== MOQ_000339 (Malic enzyme) in Trypanosoma cruzi ==

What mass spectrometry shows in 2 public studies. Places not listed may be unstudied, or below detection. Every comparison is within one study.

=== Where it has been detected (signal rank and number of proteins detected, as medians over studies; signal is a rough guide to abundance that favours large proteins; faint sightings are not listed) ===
- cultured cells | no. 930 of 3200 (1 study)
- cultured cells (Trypanosoma cruzi with Rattus norvegicus) | no. 1000 of 3100 (1 study)
- cultured cells | no. 1100 of 1900 (1 study)